# Rif1, Replication timing regulatory factor 1 in Rattus norvegicus

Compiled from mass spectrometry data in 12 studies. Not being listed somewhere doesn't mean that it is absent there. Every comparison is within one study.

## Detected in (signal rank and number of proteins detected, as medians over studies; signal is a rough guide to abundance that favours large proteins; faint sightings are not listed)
spermatocytes [no. 300 of 4300 (1 study)]
R28 cells [no. 460 of 4200 (1 study)]
spermatids [no. 590 of 4200 (1 study)]
heart primordium [no. 1100 of 7200 (1 study)]
Sertoli cells [no. 1400 of 4400 (1 study)]
primitive heart tube [no. 2300 of 7100 (1 study)]
testis [no. 2200 of 4400 (2 studies, 2100 to 2300)]
astrocytes [no. 2100 of 3700 (1 study)]
RCS cells [no. 2200 of 3400 (1 study)]
INS-1E cells [no. 4700 of 10000 (1 study)]
neurointermediate lobe of pituitary [no. 4200 of 7400 (2 studies, 3700 to 4600)]

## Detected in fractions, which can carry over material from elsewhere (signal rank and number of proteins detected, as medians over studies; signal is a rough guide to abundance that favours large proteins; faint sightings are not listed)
INS-1E cells, membranes [no. 2500 of 9300 (1 study)]

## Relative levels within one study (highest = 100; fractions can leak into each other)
testis 100, kidney 23, lung 22
fractions of INS-1E cells: membranes 100, nucleus 77, whole 37, cytoplasm 7

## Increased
bile acid diet (1% w/w, 10 days) vs control diet [colonic epithelial cells isolated from male Wistar Munich rats]: 1.4× (n=5)

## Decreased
thapsigargin 200 nM (24 h) vs untreated [rat INS-1E insulinoma cells]: 1.3× (n=2)

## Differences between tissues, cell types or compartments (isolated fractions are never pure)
cytoplasm vs total lysate [Rattus norvegicus INS-1E cells]: 7.7× lower (n=3)
membrane fraction vs total lysate [Rattus norvegicus INS-1E cells]: 2.2× higher (n=3)
nucleus vs total lysate [Rattus norvegicus INS-1E cells]: 2× higher (n=3)
testis vs kidney [Rattus norvegicus]: 3.7× higher (n=4)